## Lipids detected in right ventricle of newborn sheep (Ovis aries), positive-ion mode

Right ventricle tissue was collected from untreated lambs within hours of birth and extracted with chloroform and methanol for liquid chromatography–mass spectrometry lipid profiling in positive-ion mode. These animals are the controls in a study of lambs whose mothers were infused with cortisol during late gestation, a treatment linked to arrhythmias around birth.

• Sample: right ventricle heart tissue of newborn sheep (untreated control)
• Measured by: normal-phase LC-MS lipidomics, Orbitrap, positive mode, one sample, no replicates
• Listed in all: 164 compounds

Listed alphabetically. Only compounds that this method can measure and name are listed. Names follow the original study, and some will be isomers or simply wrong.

• CAR 10:0
• CAR 12:0
• CAR 16:0
• CAR 16:0;OH
• CAR 18:0
• CAR 18:1
• CAR 2:0
• CAR 4:0;OH
• CAR 8:0
• CL 34:2_36:2
• CL 34:2_36:3
• CL 36:2_36:2
• CL 36:2_36:3
• CL 36:3_36:3
• Coenzyme Q10
• Coenzyme Q9
• DG 14:0_14:0
• DG 18:0_18:1
• DG 18:1_18:1
• DG 20:5_22:6
• LPC 16:0
• LPC 18:0
• LPC 18:1
• LPC O-16:1
• LPE 18:0
• LPE 18:1
• LPE 20:4
• OxLPC 15:0(COOH)
• OxLPC 17:2(Ke)
• OxLPC 17:2(OO)
• OxLPC 19:4(COOH)
• OxLPC 19:5(CHO)
• PC 15:0_18:1
• PC 16:0_16:0
• PC 16:0_16:1
• PC 16:0_18:1
• PC 16:0_18:2
• PC 16:0_20:3
• PC 16:0_20:4
• PC 16:0_22:5
• PC 16:0_22:6
• PC 17:0_18:1
• PC 18:0_18:1
• PC 18:0_20:3
• PC 18:0_20:4
• PC 18:0_22:5
• PC 18:1_18:1
• PC 18:1_18:2
• PC O-16:0/20:4
• PC O-18:0/18:2
• PC P-16:0/16:0
• PC P-16:0/18:1
• PC P-16:0/18:2
• PC P-16:0/20:3
• PC P-16:0/20:5
• PC P-16:0/22:6
• PC P-18:1/18:1
• PC P-18:1/20:3
• PC P-18:1/20:4
• PE 16:0_16:1
• PE 16:0_20:4
• PE 16:1_19:0
• PE 17:0_17:1
• PE 17:0_20:4
• PE 18:0_20:3
• PE 18:0_20:4
• PE 18:0_22:6
• PE 18:1_18:1
• PE 18:1_20:4
• PE 18:3_19:0
• PE 20:1_20:4
• PE 34:2
• PE 35:2
• PE 36:1
• PE 36:2
• PE 36:3
• PE 38:1
• PE 38:2
• PE 38:3
• PE 38:5
• PE 38:6
• PE 40:3
• PE 40:4
• PE 40:5
• PE 40:6
• PE P-16:0/18:1
• PE P-16:0/20:3
• PE P-16:0/20:4
• PE P-16:0/20:5
• PE P-16:0/22:3
• PE P-16:0/22:6
• PE P-18:0/18:1
• PE P-18:0/20:3
• PE P-18:0/20:4
• PE P-18:0/22:5
• PE P-18:1/18:1
• PE P-18:1/20:3
• PI 38:3
• PI 38:4
• SM 18:1;O2/16:0
• SM 18:1;O2/18:0
• SM 18:1;O2/20:0
• SM 18:1;O2/22:0
• SM 18:1;O2/24:0
• SM 18:1;O2/24:1
• TG 10:0_16:0_18:1
• TG 12:0_16:0_18:1
• TG 14:0_14:0_16:0
• TG 14:0_14:0_18:1
• TG 14:0_16:0_16:0
• TG 14:0_16:0_18:1
• TG 15:0_16:0_16:0
• TG 15:0_16:0_18:1
• TG 16:0_16:0_16:0
• TG 16:0_16:0_18:0
• TG 16:0_16:0_18:1
• TG 16:0_16:0_18:3
• TG 16:0_16:1_16:1
• TG 16:0_16:1_18:1
• TG 16:0_17:0_18:1
• TG 16:0_17:1_18:1
• TG 16:0_18:0_18:0
• TG 16:0_18:0_18:1
• TG 16:0_18:1_18:1
• TG 16:0_18:1_18:2
• TG 16:0_18:1_20:1
• TG 16:0_18:1_20:3
• TG 16:0_18:1_20:4
• TG 16:0_18:1_24:1
• TG 16:0_18:3_20:1
• TG 16:0_20:1_22:2
• TG 16:1_16:1_18:1
• TG 16:1_18:1_18:1
• TG 16:1_18:1_18:2
• TG 16:1_18:1_20:2
• TG 17:0_17:0_19:0
• TG 17:0_18:0_18:1
• TG 17:0_18:1_18:1
• TG 17:0_18:1_20:2
• TG 17:1_18:1_18:1
• TG 18:0_18:0_18:0
• TG 18:0_18:0_18:1
• TG 18:0_18:1_20:1
• TG 18:0_18:1_20:3
• TG 18:1_18:1_18:1
• TG 18:1_18:1_18:2
• TG 18:1_18:1_19:0
• TG 18:1_18:1_20:1
• TG 18:1_18:1_20:3
• TG 18:1_18:1_20:4
• TG 18:1_18:1_24:1
• TG O-16:0_16:0_16:0
• TG O-16:0_16:0_18:1
• TG O-16:0_18:1_20:1
• TG O-16:0_18:1_20:2
• TG O-16:1_16:0_16:0
• TG O-16:1_16:0_18:1
• TG O-16:1_18:1_18:1
• TG O-18:0_16:0_18:1
• TG O-18:0_18:0_18:1
• TG O-18:0_18:1_20:1
• TG O-18:1_16:0_18:1
• TG O-20:0_16:0_16:0
• TG P-20:1_18:1_18:1

The list is alphabetical, not ordered by abundance. It includes acylcarnitines, which carry fatty acids into mitochondria for oxidation, and cardiolipins of the inner mitochondrial membrane, both expected in heart muscle. Ether-linked PC and PE species, including plasmalogens, are well represented, as is typical of cardiac membranes.